== Small molecules in human EDTA blood plasma profiled by GC-MS ==

Blood from a donor was collected into EDTA, and the plasma was deproteinized, dried and derivatized with methoxyamine followed by MSTFA trimethylsilylation before gas chromatography–mass spectrometry with electron ionization. The work was part of a method-validation effort that compared plasma extract volumes to improve metabolite identification and quantification. Derivatization makes sugars, organic acids, amino acids, fatty acids and sterols volatile enough for the gas phase, so these classes dominate such profiles.

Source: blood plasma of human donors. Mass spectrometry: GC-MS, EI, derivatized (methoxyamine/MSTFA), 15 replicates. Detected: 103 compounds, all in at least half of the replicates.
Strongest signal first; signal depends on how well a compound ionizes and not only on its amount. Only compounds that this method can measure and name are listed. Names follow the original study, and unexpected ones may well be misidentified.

1. Hexose
2. Cholesterol
3. Lactic acid
4. Oleic acid
5. Palmitic acid
6. Phosphoric acid
7. Urea
8. Uric acid
9. Glycerol
10. Linoleic acid
11. 1,5-Anhydroglucitol
12. Citric acid or Isocitric acid
13. Glutamine
14. 3-Hydroxybutyric acid
15. Palmitoleic acid
16. alpha-Tocopherol
17. Sugar acid
18. myo-Inositol
19. Lysine
20. 2-Aminoadipic acid
21. 2-Hydroxybutyric acid
22. Tyrosine
23. Glycine
24. Myristic acid or Pentadecanol
25. Alanine
26. Threonine
27. Threonic acid
28. Pyruvic acid
29. Aminomalonic acid
30. Phenylalanine
31. Oxalic acid — found in 11 of 15
32. Glutamic acid
33. Valine
34. Glycerol 3-phosphate
35. Proline
36. Histidine — found in 12 of 15
37. Arachidonic acid or Eicosapentaenoic acid
38. Serine
39. Lauric acid
40. Isoleucine
41. Glyceric acid
42. 2-Oxo-4-methylvaleric acid or 2-Oxo-3-methylvaleric acid
43. Pentitol
44. Ketohexose
45. 2-Hydroxypyridine
46. gamma-Tocopherol
47. Maleic acid
48. Erythritol or Threitol
49. Dehydroascorbic acid — found in 8 of 15
50. Glycolic acid
51. Succinic acid
52. Erythronic acid
53. Creatinine — found in 11 of 15
54. beta-Sitosterol
55. Malic acid
56. Campesterol
57. Asparagine
58. Ornithine
59. Pseudouridine
60. Glyoxylic acid
61. Cystine — found in 11 of 15
62. Trisaccharide
63. Docosahexaenoic acid
64. Disaccharide
65. 2-Ketoisovaleric acid — found in 14 of 15
66. N-Methylalanine or 2-Aminobutyric acid or N-Ethylglycine
67. 3-Carboxy-4-methyl-5-propyl-2-furanpropanoic acid
68. 2-Hydroxyvaleric acid
69. Hydroxyproline — found in 14 of 15
70. Inositol 2-phosphate
71. FA 9:0
72. Deoxyhexose
73. Methionine
74. Acetoacetic acid
75. Tetradecanedioic acid — found in 10 of 15
76. Serotonin — found in 13 of 15
77. N-Methylglutamic acid
78. Phosphoethanolamine — found in 13 of 15
79. Decanoic acid
80. beta-Alanine or 3-Aminoisobutanoic acid — found in 11 of 15
81. 3-Phosphoglyceric acid — found in 14 of 15
82. Ethanolamine — found in 10 of 15
83. Pyrophosphate
84. Hypoxanthine
85. p-Cresol
86. Phenol — found in 13 of 15
87. Purine riboside — found in 13 of 15
88. Aspartic acid
89. Aldopentose
90. Hypotaurine — found in 9 of 15
91. 4-Hydroxyphenylacetic acid — found in 11 of 15
92. 5-Hydroxylysine — found in 10 of 15
93. Uridine
94. Hexuronic acid
95. 2-Oxobutanoic acid — found in 10 of 15
96. 2-Hydroxyglutaric acid — found in 14 of 15
97. Tryptamine or Norepinephrine — found in 9 of 15
98. delta-Tocopherol
99. Behenic acid — found in 12 of 15
100. Xanthine — found in 9 of 15
101. Isobutyrylglycine — found in 8 of 15
102. Hexanoic acid — found in 10 of 15
103. Pentonic acids — found in 14 of 15

The most intense signals are the familiar major plasma constituents: a hexose (mostly glucose), cholesterol, lactate, urea, uric acid and free fatty acids such as oleic, palmitic and linoleic acid. Diet-derived compounds also appear, including alpha- and gamma-tocopherol and the plant sterols beta-sitosterol and campesterol. Several entries are unresolved isomer groups (for example citric or isocitric acid, and generic hexose or sugar acid), which reflects the limits of spectral matching after silylation.